## Alpha-2-macroglobulin (G1U6R8), Oryctolagus cuniculus

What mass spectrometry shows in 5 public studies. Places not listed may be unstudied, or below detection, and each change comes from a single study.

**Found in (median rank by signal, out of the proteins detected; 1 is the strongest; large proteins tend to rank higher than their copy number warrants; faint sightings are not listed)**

heart left ventricle — no. 350 of 4300 (1 study)
liver — no. 280 of 800 (3 studies, 270 to 310)
liver (Oryctolagus cuniculus with Rabbit haemorrhagic disease virus) — no. 460 of 1200 (1 study)

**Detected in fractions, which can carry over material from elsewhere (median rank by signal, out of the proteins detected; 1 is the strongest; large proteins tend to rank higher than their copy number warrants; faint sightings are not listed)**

blood serum, depleted of abundant proteins — no. 35 of 310 (1 study)
blood serum, depleted of abundant proteins (Oryctolagus cuniculus with Schistosoma japonicum) — no. 34 of 280 (1 study)